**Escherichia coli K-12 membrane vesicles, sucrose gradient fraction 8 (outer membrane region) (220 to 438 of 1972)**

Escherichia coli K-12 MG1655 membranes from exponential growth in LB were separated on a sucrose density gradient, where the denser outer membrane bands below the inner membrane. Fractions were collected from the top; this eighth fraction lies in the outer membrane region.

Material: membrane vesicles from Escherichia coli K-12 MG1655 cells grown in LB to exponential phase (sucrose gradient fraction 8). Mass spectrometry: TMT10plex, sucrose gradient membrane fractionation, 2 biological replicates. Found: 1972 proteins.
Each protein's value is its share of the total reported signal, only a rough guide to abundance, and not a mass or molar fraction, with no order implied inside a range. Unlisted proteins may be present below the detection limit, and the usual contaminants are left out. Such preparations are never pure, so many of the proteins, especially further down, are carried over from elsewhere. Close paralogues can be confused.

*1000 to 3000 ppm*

| symbol | accession | name |
| --- | --- | --- |
| ackA | P0A6A3 | Acetate kinase |
| arcB | P0AEC3 | Aerobic respiration control sensor protein ArcB |
| asnA | P00963 | Aspartate--ammonia ligase |
| atpG | P0ABA6 | ATP synthase gamma chain |
| bcsC | P37650 | Cellulose synthase operon protein C |
| btsT | P39396 | Pyruvate/proton symporter BtsT |
| dnaB | P0ACB0 | Replicative DNA helicase DnaB |
| dnaJ | P08622 | Chaperone protein DnaJ |
| fabG | P0AEK2 | 3-oxoacyl-[acyl-carrier-protein] reductase FabG |
| flu | P39180 | Antigen 43 |
| fruB | P69811 | Multiphosphoryl transfer protein |
| gapA | P0A9B2 | Glyceraldehyde-3-phosphate dehydrogenase A |
| loiP | P25894 | Metalloprotease LoiP |
| mdtE | P37636 | Multidrug resistance protein MdtE |
| mltC | P0C066 | Membrane-bound lytic murein transglycosylase C |
| nlpD | P0ADA3 | Murein hydrolase activator NlpD |
| pepA | P68767 | Cytosol aminopeptidase |
| pheT | P07395 | Phenylalanine--tRNA ligase beta subunit |
| polA | P00582 | DNA polymerase I |
| ppsA | P23538 | Phosphoenolpyruvate synthase |
| rplN | P0ADY3 | Large ribosomal subunit protein uL14 |
| rplS | P0A7K6 | Large ribosomal subunit protein bL19 |
| rplU | P0AG48 | Large ribosomal subunit protein bL21 |
| rpsO | P0ADZ4 | Small ribosomal subunit protein uS15 |
| sdaA | P16095 | L-serine dehydratase 1 |
| treB | P36672 | PTS system trehalose-specific EIIBC component |
| ubiE | P0A887 | Ubiquinone/menaquinone biosynthesis C-methyltransferase UbiE |

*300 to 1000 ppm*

| gene | protein id | protein |
| --- | --- | --- |
| aas | P31119 | Bifunctional protein Aas |
| accA | P0ABD5 | Acetyl-coenzyme A carboxylase carboxyl transferase subunit alpha |
| accD | P0A9Q5 | Acetyl-coenzyme A carboxylase carboxyl transferase subunit beta |
| ahpC | P0AE08 | Alkyl hydroperoxide reductase C |
| argG | P0A6E4 | Argininosuccinate synthase |
| aroG | P0AB91 | Phospho-2-dehydro-3-deoxyheptonate aldolase, Phe-sensitive |
| aroH | P00887 | Phospho-2-dehydro-3-deoxyheptonate aldolase, Trp-sensitive |
| asmA | P28249 | Protein AsmA |
| aspA | P0AC38 | Aspartate ammonia-lyase |
| atpH | P0ABA4 | ATP synthase subunit delta |
| blc | P0A901 | Outer membrane lipoprotein Blc |
| carB | P00968 | Carbamoyl phosphate synthase large chain |
| ccp | P37197 | Cytochrome c peroxidase Ccp |
| copA | Q59385 | Copper-exporting P-type ATPase |
| cydD | P29018 | Glutathione/L-cysteine transport system ATP-binding/permease protein CydD |
| cyoB | P0ABI8 | Cytochrome bo(3) ubiquinol oxidase subunit 1 |
| dadA | P0A6J5 | D-amino acid dehydrogenase |
| dcrB | P0AEE1 | Inner membrane lipoprotein DcrB |
| deoA | P07650 | Thymidine phosphorylase |
| digH | P64426 | Glycosyl hydrolase DigH |
| dld | P06149 | Quinone-dependent D-lactate dehydrogenase |
| dnaE | P10443 | DNA polymerase III subunit alpha |
| dnaX | P06710 | DNA polymerase III subunit tau |
| dsdA | P00926 | D-serine dehydratase |
| dxs | P77488 | 1-deoxy-D-xylulose-5-phosphate synthase |
| emrA | P27303 | Multidrug export protein EmrA |
| emtA | P0C960 | Endo-type membrane-bound lytic murein transglycosylase A |
| era | P06616 | GTPase Era |
| fabA | P0A6Q3 | 3-hydroxydecanoyl-[acyl-carrier-protein] dehydratase |
| fabI | P0AEK4 | Enoyl-[acyl-carrier-protein] reductase [NADH] FabI |
| fdoH | P0AAJ5 | Formate dehydrogenase-O iron-sulfur subunit |
| feoB | P33650 | Fe(2+) transporter FeoB |
| fepA | P05825 | Ferrienterobactin receptor |
| fnr | P0A9E5 | Fumarate and nitrate reduction regulatory protein |
| ftsE | P0A9R7 | Cell division ATP-binding protein FtsE |
| ftsI | P0AD68 | Peptidoglycan D,D-transpeptidase FtsI |
| ftsN | P29131 | Cell division protein FtsN |
| gadC | P63235 | Glutamate/gamma-aminobutyrate antiporter |
| galF | P0AAB6 | UTP--glucose-1-phosphate uridylyltransferase |
| gatD | P0A9S3 | Galactitol 1-phosphate 5-dehydrogenase |
| glmM | P31120 | Phosphoglucosamine mutase |
| glmS | P17169 | Glutamine--fructose-6-phosphate aminotransferase [isomerizing] |
| glpC | P0A996 | Anaerobic glycerol-3-phosphate dehydrogenase subunit C |
| glpT | P08194 | Glycerol-3-phosphate transporter |
| gltB | P09831 | Glutamate synthase [NADPH] large chain |
| guaA | P04079 | GMP synthase [glutamine-hydrolyzing] |
| gyrA | P0AES4 | DNA gyrase subunit A |
| hemL | P23893 | Glutamate-1-semialdehyde 2,1-aminomutase |
| hisS | P60906 | Histidine--tRNA ligase |
| hrpA | P43329 | ATP-dependent RNA helicase HrpA |
| hscA | P0A6Z1 | Chaperone protein HscA |
| hsdM | P08957 | Type I restriction enzyme EcoKI methylase subunit |
| hsdR | P08956 | Type I restriction enzyme EcoKI endonuclease subunit |
| hslJ | P52644 | Heat shock protein HslJ |
| ileS | P00956 | Isoleucine--tRNA ligase |
| ispG | P62620 | 4-hydroxy-3-methylbut-2-en-1-yl diphosphate synthase (flavodoxin) |
| katG | P13029 | Catalase-peroxidase |
| lepB | P00803 | Signal peptidase I |
| letB | P76272 | Lipophilic envelope-spanning tunnel protein B |
| leuS | P07813 | Leucine--tRNA ligase |
| ligA | P15042 | DNA ligase |
| lipA | P60716 | Lipoyl synthase |
| lldD | P33232 | L-lactate dehydrogenase |
| lpoB | P0AB38 | Penicillin-binding protein activator LpoB |
| lptG | P0ADC6 | Lipopolysaccharide export system permease protein LptG |
| macA | P75830 | Macrolide export protein MacA |
| malP | P00490 | Maltodextrin phosphorylase |
| malT | P06993 | HTH-type transcriptional regulator MalT |
| manZ | P69805 | PTS system mannose-specific EIID component |
| mdh | P61889 | Malate dehydrogenase |
| mdoG | P33136 | Glucans biosynthesis protein G |
| mdtF | P37637 | Multidrug resistance protein MdtF |
| metL | P00562 | Bifunctional aspartokinase/homoserine dehydrogenase 2 |
| metQ | P28635 | D-methionine-binding lipoprotein MetQ |
| mltB | P41052 | Membrane-bound lytic murein transglycosylase B |
| mltG | P28306 | Endolytic murein transglycosylase |
| mnmE | P25522 | tRNA modification GTPase MnmE |
| mnmG | P0A6U3 | tRNA uridine 5-carboxymethylaminomethyl modification enzyme MnmG |
| mreC | P16926 | Cell shape-determining protein MreC |
| mrp | P0AF08 | Iron-sulfur cluster carrier protein |
| mscM | P39285 | Miniconductance mechanosensitive channel MscM |
| mtlA | P00550 | PTS system mannitol-specific EIICBA component |
| mukF | P60293 | Chromosome partition protein MukF |
| murC | P17952 | UDP-N-acetylmuramate--L-alanine ligase |
| mutS | P23909 | DNA mismatch repair protein MutS |
| nagC | P0AF20 | DNA-binding transcriptional dual regulator NagC |
| nagE | P09323 | PTS system N-acetylglucosamine-specific EIICBA component |
| nlpE | P40710 | Lipoprotein NlpE |
| nlpI | P0AFB1 | Lipoprotein NlpI |
| nuoB | P0AFC7 | NADH-quinone oxidoreductase subunit B |
| nuoF | P31979 | NADH-quinone oxidoreductase subunit F |
| nupC | P0AFF2 | Nucleoside permease NupC |
| nusB | P0A780 | Transcription antitermination protein NusB |
| obgE | P42641 | GTPase ObgE/CgtA |
| ompR | P0AA16 | DNA-binding dual transcriptional regulator OmpR |
| ompW | P0A915 | Outer membrane protein W |
| oppC | P0AFH6 | Oligopeptide transport system permease protein OppC |
| parC | P0AFI2 | DNA topoisomerase 4 subunit A |
| pcnB | P0ABF1 | Poly(A) polymerase I |
| pdeK | P37649 | Probable cyclic di-GMP phosphodiesterase PdeK |
| phoE | P02932 | Outer membrane porin PhoE |
| phoU | P0A9K7 | Phosphate-specific transport system accessory protein PhoU |
| pitA | P0AFJ7 | Low-affinity inorganic phosphate transporter PitA |
| pldA | P0A921 | Phospholipase A1 |
| pntA | P07001 | NAD(P) transhydrogenase subunit alpha |
| pntB | P0AB67 | NAD(P) transhydrogenase subunit beta |
| ppc | P00864 | Phosphoenolpyruvate carboxylase |
| ppnN | P0ADR8 | Pyrimidine/purine nucleotide 5'-monophosphate nucleosidase |
| prfC | P0A7I4 | Peptide chain release factor RF3 |
| pstB | P0AAH0 | Phosphate import ATP-binding protein PstB |
| pyrD | P0A7E1 | Dihydroorotate dehydrogenase (quinone) |
| rbfA | P0A7G2 | 30S ribosome-binding factor |
| rcsD | P39838 | Phosphotransferase RcsD |
| relA | P0AG20 | GTP pyrophosphokinase |
| rfbA | P37744 | Glucose-1-phosphate thymidylyltransferase 1 |
| rimO | P0AEI4 | Ribosomal protein uS12 methylthiotransferase RimO |
| rlmN | P36979 | Dual-specificity RNA methyltransferase RlmN |
| rlpA | P10100 | Endolytic peptidoglycan transglycosylase RlpA |
| rluC | P0AA39 | Ribosomal large subunit pseudouridine synthase C |
| rmuC | P0AG71 | DNA recombination protein RmuC |
| rnr | P21499 | Ribonuclease R |
| rodZ | P27434 | Cytoskeleton protein RodZ |
| rplL | P0A7K2 | Large ribosomal subunit protein bL12 |
| rplP | P0ADY7 | Large ribosomal subunit protein uL16 |
| rplQ | P0AG44 | Large ribosomal subunit protein bL17 |
| rplR | P0C018 | Large ribosomal subunit protein uL18 |
| rplW | P0ADZ0 | Large ribosomal subunit protein uL23 |
| rplX | P60624 | Large ribosomal subunit protein uL24 |
| rplY | P68919 | Large ribosomal subunit protein bL25 |
| rpmA | P0A7L8 | Large ribosomal subunit protein bL27 |
| rpmJ | P0A7Q6 | Large ribosomal subunit protein bL36A |
| rpoA | P0A7Z4 | DNA-directed RNA polymerase subunit alpha |
| rpsF | P02358 | Small ribosomal subunit protein bS6 |
| rpsK | P0A7R9 | Small ribosomal subunit protein uS11 |
| rpsL | P0A7S3 | Small ribosomal subunit protein uS12 |
| rpsR | P0A7T7 | Small ribosomal subunit protein bS18 |
| rpsT | P0A7U7 | Small ribosomal subunit protein bS20 |
| rsxC | P77611 | Ion-translocating oxidoreductase complex subunit C |
| sdhB | P07014 | Succinate dehydrogenase iron-sulfur subunit |
| secF | P0AG93 | Protein translocase subunit SecF |
| secY | P0AGA2 | Protein translocase subunit SecY |
| selD | P16456 | Selenide, water dikinase |
| slp | P37194 | Outer membrane protein Slp |
| sohB | P0AG14 | Probable protease SohB |
| srmB | P21507 | ATP-dependent RNA helicase SrmB |
| tdcE | P42632 | PFL-like enzyme TdcE |
| thiI | P77718 | tRNA sulfurtransferase |
| tolA | P19934 | Tol-Pal system protein TolA |
| tonB | P02929 | Protein TonB |
| trmJ | P0AE01 | tRNA (cytidine/uridine-2'-O-)-methyltransferase TrmJ |
| tsaD | P05852 | tRNA N6-adenosine threonylcarbamoyltransferase |
| ttcA | P76055 | tRNA-cytidine(32) 2-sulfurtransferase |
| tyrR | P07604 | HTH-type transcriptional regulatory protein TyrR |
| ucpA | P37440 | Oxidoreductase UcpA |
| upp | P0A8F0 | Uracil phosphoribosyltransferase |
| uspE | P0AAC0 | Universal stress protein E |
| uvrB | P0A8F8 | UvrABC system protein B |
| valS | P07118 | Valine--tRNA ligase |
| waaC | P24173 | Lipopolysaccharide heptosyltransferase 1 |
| waaO | P27128 | Lipopolysaccharide glucosyltransferase WaaO |
| waaS | P27126 | Lipopolysaccharide core biosynthesis protein WaaS |
| wbbK | P37751 | Putative glycosyltransferase WbbK |
| wecG | P27836 | UDP-N-acetyl-D-mannosaminuronic acid transferase |
| wzzE | P0AG00 | ECA polysaccharide chain length modulation protein |
| yajC | P0ADZ7 | Sec translocon accessory complex subunit YajC |
| ybcH | P37325 | Uncharacterized protein YbcH |
| ybhG | P75777 | UPF0194 membrane protein YbhG |
| ybjP | P75818 | Uncharacterized lipoprotein YbjP |
| ydbH | P52645 | Probable phospholipid transport protein YdbH |
| ydbK | P52647 | Probable pyruvate-flavodoxin oxidoreductase |
| yddB | P31827 | Uncharacterized protein YddB |
| ydfG | P39831 | NADP-dependent 3-hydroxy acid dehydrogenase YdfG |
| ydiJ | P77748 | D-2-hydroxyglutarate dehydrogenase |
| yeaG | P0ACY3 | Serine/threonine kinase YeaG |
| yeaY | P0AA91 | Uncharacterized lipoprotein YeaY |
| yfeY | P76537 | Uncharacterized protein YfeY |
| yfgM | P76576 | Ancillary SecYEG translocon subunit |
| ygeR | Q46798 | Uncharacterized lipoprotein YgeR |
| yghJ | P0CK95 | Putative lipoprotein AcfD homolog |
| ygiM | P0ADT8 | Uncharacterized protein YgiM |
| yhaM | P42626 | UPF0597 protein YhaM |
| yhdP | P46474 | Intermembrane phospholipid transporter YhdP |
| yheS | P63389 | Probable ATP-binding protein YheS |
| yhiI | P37626 | Uncharacterized protein YhiI |
| yhjG | P37645 | AsmA family protein YhjG |
| yiaD | P37665 | Probable lipoprotein YiaD |
| yicH | P31433 | AsmA family protein YicH |
| ynfB | P76170 | UPF0482 protein YnfB |
| yqjD | P64581 | Uncharacterized protein YqjD |
| yrfF | P45800 | Putative membrane protein IgaA homolog |
| zapG | P0ADW3 | Z-ring associated protein G |
| zntA | P37617 | Zinc/cadmium/lead-transporting P-type ATPase |